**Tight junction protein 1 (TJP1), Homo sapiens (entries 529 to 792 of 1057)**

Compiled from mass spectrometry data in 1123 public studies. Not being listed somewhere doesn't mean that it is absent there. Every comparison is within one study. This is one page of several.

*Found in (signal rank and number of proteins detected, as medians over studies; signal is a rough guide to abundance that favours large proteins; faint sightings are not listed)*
  femoral artery: #1700 of 3600 (1 study)
  MFM223 and MDA-MB-231 cells: #2400 of 6900 (1 study)
  cardiac microtissue: #1700 of 3300 (1 study)
  bone marrow plasma cells: #1900 of 4400 (2 studies, 1200 to 2600)
  Flp-In 293 cells: #2500 of 7700 (1 study)
  primary hepatocytes: #2100 of 5400 (2 studies, 1900 to 2300)
  skeletal muscle myotubes: #1700 of 3400 (2 studies, 1100 to 2300)
  NUGC-4 cells: #1400 of 2300 (1 study)
  hepatocyte spheroids: #1600 of 3200 (3 studies, 1500 to 2000)
  Ewing sarcoma xenograft tumors (Homo sapiens with Mus musculus): #2200 of 5600 (1 study)
  tear fluid: #1700 of 3200 (2 studies, 1500 to 1900)
  temporal cortex: #2000 of 4800 (2 studies, 1900 to 2200)
  KM12C cells: #2400 of 6800 (1 study)
  frontal lobe: #1600 of 3000 (1 study)
  KCNR cells: #2800 of 8700 (1 study)
  nasal epithelium ALI culture (Homo sapiens with Severe acute respiratory syndrome coronavirus 2): #2000 of 4300 (1 study)
  brain organoids (Homo sapiens with Oropouche virus): #2200 of 5200 (1 study)
  HD-MB03 cells: #2000 of 4300 (2 studies, 1600 to 2400)
  UMRC-2 cells: #1500 of 2400 (1 study)
  pheochromocytoma cells: #1800 of 3600 (1 study)
  IGROV1 cells: #2200 of 5200 (1 study)
  SU-DIPGXIII cells: #1600 of 2600 (1 study)
  OVSAHO cells: #2200 of 5000 (1 study)
  pelvis: #2300 of 5400 (1 study)
  Merkel cell carcinoma xenograft tumor (Homo sapiens with Mus musculus): #3200 of 11000 (1 study)
  frontal cortex: #2000 of 4100 (3 studies, 1400 to 2000)
  H460 cells: #2100 of 4800 (2 studies, 920 to 3400)
  blastocyst: #2400 of 5800 (1 study)
  nasal epithelium ALI culture: #2000 of 4300 (1 study)
  pancreatic stroma: #1400 of 2000 (1 study)
  melanoma tumor: #1600 of 2700 (1 study)
  143B cells: #2100 of 4500 (1 study)
  cerebellum: #1900 of 3700 (3 studies, 1600 to 2200)
  colon mucosa: #1900 of 3700 (4 studies, 1700 to 2200)
  22Rv1 cells: #2300 of 5200 (7 studies, 890 to 4600)
  HEK293A cells: #2100 of 4400 (1 study)
  intrahepatic cholangiocarcinoma cell lines: #1600 of 2700 (1 study)
  skeletal muscle fibers: #1600 of 2400 (1 study)
  iPSC-derived microglia: #2600 of 6700 (2 studies, 1500 to 3700)
  VL-17A cells: #2500 of 6100 (1 study)
  amniotic fluid cells: #1700 of 2700 (1 study)
  SGBS preadipocytes: #1700 of 2600 (1 study)
  jejunal enteroids: #2700 of 6700 (1 study)
  dentate gyrus: #2300 of 4900 (1 study)
  CuFi-5 cells: #2000 of 3700 (1 study)
  NALM-6 cells: #3000 of 8100 (1 study)
  Expi293F cells: #1900 of 3400 (1 study)
  lung adenocarcinoma cells: #2800 of 7100 (2 studies, 1900 to 3700)
  sensorimotor cortex: #1900 of 3200 (1 study)
  cultured adipocytes: #2600 of 6000 (1 study)
  MO3.13 cells: #1900 of 3200 (1 study)
  ES-2 cells: #2400 of 4800 (1 study)
  glioma stem cells: #3100 of 8500 (2 studies, 2500 to 3800)
  middle temporal gyrus: #1900 of 3200 (1 study)
  SK-MEL-2 cells: #2800 of 6600 (1 study)
  NCI-H23 cells: #2700 of 6100 (2 studies, 2400 to 2900)
  HEK293 Flp-In cells: #3200 of 8400 (1 study)
  placenta: #1700 of 2500 (1 study)
  451Lu cells: #2200 of 4000 (1 study)
  patient-derived glioblastoma cells: #2200 of 4100 (1 study)
  colorectal adenoma: #2500 of 5200 (2 studies, 2000 to 3100)
  jejunal enterocytes: #2800 of 6200 (1 study)
  carotid atherosclerotic plaque: #2300 of 4400 (1 study)
  aortic valve: #2200 of 3800 (1 study)
  adipose-derived stem cells: #2000 of 3100 (1 study)
  temporal artery: #2300 of 4200 (1 study)
  SCC-25 cells: #2100 of 3300 (1 study)
  SK-HEP-1 cells: #2200 of 3600 (1 study)
  HMEC-1 cells: #2100 of 3300 (1 study)
  IMR-90 cells: #3200 of 7500 (1 study)
  MKL-1 cells (Homo sapiens with Merkel cell polyomavirus): #2300 of 3900 (1 study)
  soleus muscle: #2500 of 4700 (2 studies, 1300 to 3800)
  A375R cells: #2800 of 5600 (1 study)
  Huh7 xenograft tumor (Homo sapiens with Mus musculus): #2500 of 4400 (1 study)
  colorectal tumor: #2400 of 4000 (5 studies, 1800 to 3200)
  occipital artery: #2500 of 4200 (1 study)
  tonsil: #2700 of 5000 (1 study)
  parietal cortex: #2400 of 3700 (1 study)
  UPMD2 cells: #2200 of 3200 (1 study)
  QBI-293 cells: #3300 of 7000 (1 study)
  skeletal muscle: #2700 of 4700 (3 studies, 2100 to 2700)
  skin tumor: #3200 of 6500 (1 study)
  teratoma: #2400 of 3400 (1 study)
  articular chondrocytes: #3500 of 7200 (1 study)
  RH36 cells: #2700 of 4300 (1 study)
  occipital cortex: #2600 of 3800 (1 study)
  jejunal mucosa: #3400 of 6400 (1 study)
  double-positive cells: #3300 of 5800 (1 study)
  endometrium: #2800 of 4000 (1 study)
  2-cell embryo: #3700 of 6100 (1 study)
  K029A cells: #3900 of 6600 (1 study)
  sperm: #4000 of 6800 (2 studies, 2600 to 5400)
  BE(2)-C cells: #4200 of 7400 (1 study)
  neurons: #3800 of 5800 (1 study)
  iPSC-derived dopaminergic neurons: #4800 of 8800 (1 study)
  JJN-3 cells: #5000 of 8400 (1 study)
  microglia: #4800 of 7200 (1 study)
  OPM-2 cells: #5400 of 8100 (1 study)
  iPSC-derived macrophages: #5900 of 9100 (1 study)

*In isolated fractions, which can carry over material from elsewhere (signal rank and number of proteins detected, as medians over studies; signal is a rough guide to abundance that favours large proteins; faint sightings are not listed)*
  Huh7 cells, nucleus: #83 of 4200 (1 study)
  cerebral cortex, microvessels: #110 of 6100 (1 study)
  brain microvessels, microvessels: #89 of 1600 (1 study)
  A549 cells, early endosomes (Homo sapiens with Influenza A virus): #310 of 7400 (1 study)
  U2OS cells, nucleus: #150 of 1600 (1 study)
  fibroblasts, nucleus (Homo sapiens with Murine respirovirus): #360 of 6600 (1 study)
  U2OS cells, microtubule-enriched residue: #260 of 2800 (1 study)
  A549 cells, nucleus: #190 of 1500 (1 study)
  HAP1 cells, nucleus: #250 of 2400 (1 study)
  HEK293 cells, chromatin: #350 of 4500 (1 study)
  angular gyrus, sarkosyl-insoluble fraction: #460 of 7500 (1 study)
  HCT116 cells, nucleus: #320 of 3500 (2 studies, 230 to 410)
  fibroblasts, nucleus: #450 of 6600 (1 study)
  fibroblasts, organelles (Homo sapiens with Murine respirovirus): #470 of 6700 (1 study)
  kidney organoids, extracellular matrix: #340 of 3500 (1 study)
  Huh7 cells, cytoplasm: #440 of 5700 (1 study)
  keratinocytes, integrin adhesion complexes: #220 of 1500 (1 study)
  H1299 cells, nuclear inclusions: #360 of 3300 (1 study)
  fibroblasts, organelles: #510 of 6700 (1 study)
  liver, RIPA-insoluble fraction: #250 of 1600 (1 study)
  fibroblasts, cytosol: #510 of 6100 (1 study)
  SH-SY5Y cells, mitochondria: #360 of 3000 (1 study)
  PANC-1 cells, extracellular vesicles: #350 of 2500 (1 study)
  HCT116 cells, membranes: #460 of 3800 (1 study)
  U2OS cells, chromatin: #460 of 3600 (2 studies, 350 to 570)
  RPE1 cells, chromatin: #540 of 4600 (1 study)
  SW480 cells, extracellular vesicles: #320 of 1600 (2 studies, 270 to 370)
  fibroblasts, cytosol (Homo sapiens with Murine respirovirus): #630 of 5900 (1 study)
  HEK293 cells, Sarkosyl-soluble fraction: #480 of 3300 (1 study)
  coronary artery endothelial cells, nucleus: #310 of 1200 (1 study)
  HEK293T cells, extracellular vesicles: #600 of 4200 (1 study)
  HNSCC cell lines, culture medium: #510 of 3000 (1 study)
  cerebral cortex, synaptoneurosomes: #690 of 5400 (1 study)
  MCF7 cells, extracellular vesicles: #500 of 2600 (1 study)
  brain, sarkosyl-insoluble fraction: #490 of 2500 (1 study)
  RPE1 cells, DNA-protein cross-links: #470 of 2200 (1 study)
  trophectoderm stem cells, extracellular vesicles: #480 of 2300 (1 study)
  hippocampus, RIPA buffer extract: #660 of 4200 (1 study)
  HEK293 cells, mitochondria: #600 of 3400 (3 studies, 490 to 1000)
  pancreatic cancer cell lines, cell surface: #640 of 3600 (1 study)
  LNCaP cells, extracellular vesicles: #690 of 3800 (1 study)
  iPSC-derived astrocytes, extracellular vesicles: #670 of 3600 (1 study)
  HEK293T cells, lysosomes: #590 of 2700 (1 study)
  fibroblasts, mitochondria: #560 of 2300 (1 study)
  Caco-2 cells, extracellular vesicles: #490 of 1700 (1 study)
  iPSC-derived astrocytes, extracellular vesicles (Homo sapiens with JC polyomavirus): #710 of 3600 (1 study)
  PC-3 cells, membranes: #810 of 4600 (1 study)
  glioblastoma cells, mitochondria-associated membranes: #1100 of 7500 (1 study)
  hippocampus, lysis buffer extract: #810 of 4300 (1 study)
  HIPEC cells, extracellular vesicles: #600 of 2200 (1 study)
  DOK cells, migrasomes: #610 of 2300 (1 study)
  K562 cells, lysosomes: #780 of 3700 (1 study)
  spinal cord, synaptoneurosomes: #950 of 5500 (1 study)
  K562 cells, NP-40-soluble fraction: #980 of 5400 (1 study)
  A549 cells, late endosomes (Homo sapiens with Influenza A virus): #1100 of 7200 (1 study)
  ARPE-19 cells, early endosomes: #700 of 2600 (1 study)
  HBEC34-KT cells, culture medium: #1000 of 5000 (1 study)
  brain white matter, myelin: #990 of 4600 (1 study)
  HEK293 cells, nucleoplasm: #890 of 3400 (1 study)
  naive pluripotent stem cells, chromatin: #1200 of 5600 (1 study)
  K562 cells, lysosomal insoluble fraction: #940 of 3600 (1 study)
  BEAS-2B cells, nucleus: #940 of 3600 (1 study)
  neuroblastoma xenograft, plasma membrane: #1000 of 4400 (1 study)
  engineered vascular tissue, ECM-enriched extract (guanidine): #1400 of 7800 (1 study)
  HEK293T cells, microsomes: #1200 of 5600 (1 study)
  PC-3 cells, extracellular vesicles: #1000 of 3600 (1 study)
  nasal epithelial cells, mucus: #1100 of 4000 (1 study)
  angular gyrus, Sarkosyl-soluble fraction: #1100 of 4000 (1 study)
  kidney organoids, cellular fraction: #1100 of 4100 (1 study)
  16HBE14o- cells, microvesicles: #1100 of 3800 (1 study)
  iPSC-derived cardiac fibroblast matrix, decellularized extracellular matrix: #1400 of 5700 (1 study)
  engineered vascular tissue, soluble extract: #2300 of 8100 (1 study)

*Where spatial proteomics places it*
  cytoplasm (UniProt gives cell membrane and cell junction): MRC-5 cells, fibroblasts
  plasma membrane: HFFF2 cells, fibroblasts

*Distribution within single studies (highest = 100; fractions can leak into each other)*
  biliary tract cancer cell lines 100, endometrium cancer cell lines 81, pancreas cancer cell lines 75, prostate cancer cell lines 75, down to haematopoietic and lymphoid cancer cell lines 9
  hCMEC/D3 cells plasma membrane 100, HBMEC/ciB cells plasma membrane 63, hCMEC/D3 cells crude membranes 46, HBMEC/ciB cells crude membranes 35
  SUM149PT cells 100, BT-20 cells 96, CAL-51 cells 75, HCC1143 cells 65, down to MDA-MB-157 cells 37
  HCC1937 cells 100, MDA-MB-231 cells 89, MDA-MB-453 cells 88, MDA-MB-468 cells 72, down to HCC2157 cells 41
  induced pluripotent stem cells 100, neural progenitor cells 85, cortical neurons 16
  liver sinusoidal endothelial cells 100, hepatocytes 80, hepatic stellate cells 39, Kupffer cells 16
  HT-29 cells 100, induced pluripotent stem cells 92, RKO cells 57
  ACHN cells 100, Caki-2 cells 67, Caki-1 cells 52, ECRF24 cells 48, down to A-498 cells 37
  RPMI-7951 cells 100, SK-MEL-1 cells 62, A375 cells 55, G-361 cells 45, down to SH-4 cells 33
  SU.86.86 cells 100, KYSE-270 cells 14, TT cells 13, COR-L24 cells 12
  embryonic stem cells 100, 2102Ep cells 25, foreskin fibroblasts 19
  induced pluripotent stem cells 100, iPSC-derived endothelial cells 45, HUVEC 34
  fractions of trophectoderm stem cells: extracellular vesicles 100, whole 50, nanovesicles 40
  CAL-33 cells 100, SK-N-AS cells 53, HEK293T cells 30, Jurkat cells 10
  skull 100, vertebra 54, pelvis 24
  white adipose tissue 100, stromal vascular fraction 96, adipocytes 38
  HCT116 cells 100, U2OS cells 93, RPE1 cells 89, HEK293T cells 47
  PH5CH hepatocytes 100, SNU-387 cells 85, HuH-1 cells 63, SNU-182 cells 62, down to Huh7 cells 40
  LPS141 cells 100, A431 cells 93, NCI-H1975 cells 79, MCF7 cells 68, down to K562 cells 25
  Panc 10.05 cells 100, SW1990 cells 36, HPAC cells 27, AsPC-1 cells 25, down to MIA PaCa-2 cells 12
  A549 cells 100, GAMG cells 84, U2OS cells 77, LNCaP cells 76, down to Jurkat cells 4
  PH5CM-LTb1 cells 100, PH5CH cells 98, SNU-387 cells 84, PH5CH-LTm cells 78, down to Huh7 cells 39
  CaOV3 cells 100, SK-OV-3 cells 90, KURAMOCHI cells 72, NIH:OVCAR-3 cells 66, down to ES-2 cells 37
  fractions of neural stem cells: nucleus 100, whole 24, cytosol 13
  K562 cells 100, MOLM-16 cells 22, NOMO-1 cells 8
  fractions of HEK293T cells: whole 100, microsomes 77, REEP5-positive ER membrane vesicles 48
  fractions of MDA-MB-231 cells: large extracellular vesicles 100, motile vesicles 86, blebbisomes 66, small extracellular vesicles 36

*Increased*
  osteogenic induction for 14 days vs growth medium (day 0), mock control cells, in human ASC/TERT1 adipose-derived mesenchymal stem cells carrying an empty vector: 1.7× (n=3)
  osteogenic induction for 14 days vs growth medium (day 0), control shRNA cells, in human ASC/TERT1 adipose-derived mesenchymal stem cells carrying a control shRNA vector: 1.8× (n=3)
  120 days of differentiation vs undifferentiated stem cells, in human neocortex-derived neuroepithelial stem cell cultures: 1.6× (n=2)
  STIL vs FOXJ1-negative epithelium, in laser-microdissected epithelial cells from human fallopian tube lesions and high-grade serous carcinoma: 1.6× (n=8)
  CSC-enriched spheroids in serum-free 3D culture vs adherent parental cells in serum-containing medium, in human HCT116 colorectal cancer cells: 2.3× (n=3)
  miR-940 overexpression vs control pre-miR transfection, in human HT-1080 fibrosarcoma cells: 1.7× (n=4)
  PSTK knockout vs wild type, in human HT-1080 cells: 1.8× (n=5)
  PSTK knockout vs wild type, both treated with BSO, in human HT-1080 cells: 2.3× (n=5)
  day 1 vs day 0 of neuronal differentiation, in H9 human embryonic stem cells differentiating into induced neurons by NGN2 induction: 1.8× (n=2)
  day 2 vs day 0 of neuronal differentiation, in H9 human embryonic stem cells differentiating into induced neurons by NGN2 induction: 2× (n=2)
  day 4 vs day 0 of neuronal differentiation, in H9 human embryonic stem cells differentiating into induced neurons by NGN2 induction: 1.8× (n=2)
  day 6 vs day 0 of neuronal differentiation, in H9 human embryonic stem cells differentiating into induced neurons by NGN2 induction: 1.8× (n=2); this study has 3 more such comparisons
  iPSC 201B7 vs parental dermal fibroblasts, in human induced pluripotent stem cells 201B7 vs human dermal fibroblasts HDF1388 in culture: 16× (n=3)
  day 7 of differentiation vs day 0 iPSCs, in human Ff-I01 iPSCs differentiated into hepatocyte-like cells in 2D culture: 1.4× (n=3)
  day 13 of differentiation vs day 0 iPSCs, in human Ff-I01 iPSCs differentiated into hepatocyte-like cells in 2D culture: 1.5× (n=3)
  day 17 of differentiation vs day 0 iPSCs, in human Ff-I01 iPSCs differentiated into hepatocyte-like cells in 2D culture: 1.4× (n=2)
  apical-out suspension culture vs Matrigel culture, both in differentiation medium for 6 days, in human jejunal enteroids derived from adult stem cells: 1.9× (n=4)
  chronic BRAF-inhibitor resistant vs parental, both DMSO-treated, in human K029A melanoma cells: 9.6× (n=3)
  hepatocellular carcinoma tumor vs adjacent non-tumor tissue, in liver tissue from patients with hepatocellular carcinoma: 1.6× (n=124)
  severe alcohol-related hepatitis vs healthy liver, in RIPA-soluble protein fraction of human liver tissue: 2× (n=11)
  alcohol-related cirrhosis vs healthy liver, in RIPA-soluble protein fraction of human liver tissue: 1.6× (n=11)
  apalutamide-resistant vs parental, in human LNCaP prostate cancer cells grown as 3D organoids in matrix: quantified only in Apalutamide-resistant 3D (n=4)
  STAU1 knockdown vs control, in human RD embryonal rhabdomyosarcoma cells: 1.7× (n=3)
  day 8 vs day 0 of neuronal induction, 2D culture, in human ReNcell neural stem cells differentiated into neurons: 1.4× (n=2)
  day 18 vs day 0 of neuronal induction, 2D culture, in human ReNcell neural stem cells differentiated into neurons: 1.3× (n=2)
  MZ1-resistant vs parental, in human SUM159 breast cancer cells: 2.8× (n=4)
  Sertoli cell only syndrome vs obstructive azoospermia with normal spermatogenesis, in formalin-fixed paraffin-embedded testis biopsies from men with azoospermia: 1.8× (n=9)
  MVA infection with cytosine arabinoside (12 h) vs mock-infected (12 h), in PMA-differentiated human THP-1 macrophages: 1.5× (n=2)
  2% DMSO vs N2B27 medium without DMSO, in human naive pluripotent stem cells differentiated in 2D culture toward trophectoderm: 2.1×

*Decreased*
  PeS-9 (4 µM, 48 h) vs DMSO vehicle, in human 22Rv1 prostate cancer cells: 1.9× (n=3)
  22Rv1 prostate cancer cells vs benign RWPE-1 cells, both in MEM, in human 22Rv1 prostate cancer cells vs human RWPE-1 benign prostate epithelial cells: 3.4× (n=3)
  actinomycin D + nutlin-3a vs untreated, in human A549 lung carcinoma cells (lysate): 2× (n=3)
  adrenocortical tumour vs normal adrenal tissue, in adrenal gland tissue from children: 1.9× (n=32)
  adipogenic differentiation (14 days) vs undifferentiated, in human bone marrow-derived mesenchymal stromal cells expanded in culture: 1.6× (n=5)
  BT-549 triple-negative breast cancer cells vs non-tumorigenic MCF-10A cells, in human BT-549 breast cancer cells vs human MCF-10A breast epithelial cells: 2.6× (n=9)
  day 25 vs day 0 of differentiation, in human cerebral organoids derived from stem cells: 1.8× (n=4)
  day 43 vs day 0 of differentiation, in human cerebral organoids derived from stem cells: 1.8× (n=4)
  day 70 vs day 0 of differentiation, in human cerebral organoids derived from stem cells: 2.1× (n=4)
  day 120 vs day 0 of differentiation, in human cerebral organoids derived from stem cells: 2× (n=4)
  colon tumour vs non-tumour mucosa, in extracellular vesicles isolated from the interstitium of human colon tissue: 2× (n=10)
  neurons vs neural progenitor cells, in cortical neurons differentiated from human induced pluripotent stem cells vs neural progenitor cells differentiated from human induced pluripotent stem cells: 5.4× (n=6)
  cortical organoids (IDMA medium) vs undifferentiated iPSCs, in 10-week cortical organoids differentiated from human induced pluripotent stem cells vs human induced pluripotent stem cells (UCLiOO017-A-1 line): 6.5× (n=3)
  cortical organoids (BrainPhys medium) vs undifferentiated iPSCs, in 10-week cortical organoids differentiated from human induced pluripotent stem cells vs human induced pluripotent stem cells (UCLiOO017-A-1 line): 23× (n=3)
  leader vs follower subpopulation, in conditioned medium of human H1299 leader subpopulation cells vs conditioned medium of human H1299 follower subpopulation cells: 74× (n=4)
  conversion into adipocyte-like cells vs non-converted fibroblasts, in normal human dermal fibroblasts cultured in vitro: 1.6× (n=6)
  rosiglitazone vs solvent control, in adipocytes differentiated in culture from stromal vascular fraction cells of human subcutaneous adipose tissue: 1.7× (n=7)
  Barrett's esophagus vs normal esophagus, in esophageal biopsies from humans: 2× (n=5)
  GTPBP8 knockout vs wild type, in mitochondria isolated from human HEK293 cells: 1.6× (n=3)
  cysteine-free medium vs complete medium (24 h), in human HEK293T cells: 1.5× (n=4)
  MG132 vs DMSO in cysteine-free medium, in human HEK293T cells: 1.6× (n=4)
  serum-free substitute vs fetal bovine serum at seeding, 3 weeks culture, in 3D spheroids of primary human hepatocytes: 1.5× (n=4)
  Torin2 (24 h) vs DMSO, in human HMC3 microglial cells: 1.7× (n=3)
  Ngn2-induced neurons (18 days) vs hiPSCs, in human hiPSC-derived Ngn2-induced neurons vs human hiPSCs: 4.9× (n=2)
  9 days of differentiation vs undifferentiated iPSCs, in human iPSC-derived NGN2-induced glial-free excitatory neurons (igNeurons) differentiated from iPSCs: 2.3× (n=3)
  day 40 neurons vs undifferentiated iPSCs, in human iPSC-derived NGN2-induced glial-free excitatory neurons (igNeurons) differentiated from iPSCs: 5× (n=3)
  day 7 of neuronal induction vs undifferentiated iPSCs, in human iPSC-derived cells carrying doxycycline-inducible NGN2, cultured feeder-free: 3.8× (n=3)
  day 14 of neuronal induction vs undifferentiated iPSCs, in human iPSC-derived cells carrying doxycycline-inducible NGN2, cultured feeder-free: 5.1× (n=3)
  JC polyomavirus infection (day 21) vs mock infection, in small extracellular vesicles from the supernatant of human iPSC-derived astrocytes: 1.5× (n=4)
  JC polyomavirus infection (day 28) vs mock infection, in small extracellular vesicles from the supernatant of human iPSC-derived astrocytes: 1.6× (n=4)
  iPSC-derived endothelial cells (day 21) vs undifferentiated iPSCs, in human iPSC-derived endothelial cells vs human induced pluripotent stem cells: 2.1× (n=3)
  passage 0 vs day 17 of differentiation, in human induced pluripotent stem cells differentiated into keratinocytes in culture: 1.7× (n=5)
  day 10 of neuronal differentiation vs undifferentiated iPSCs, in human KOLF2.1J iPSCs differentiated into neurons in culture: 1.9× (n=5)
  day 14 of neuronal differentiation vs undifferentiated iPSCs, in human KOLF2.1J iPSCs differentiated into neurons in culture: 2.7× (n=5)
  day 21 of neuronal differentiation vs undifferentiated iPSCs, in human KOLF2.1J iPSCs differentiated into neurons in culture: 3.9× (n=5)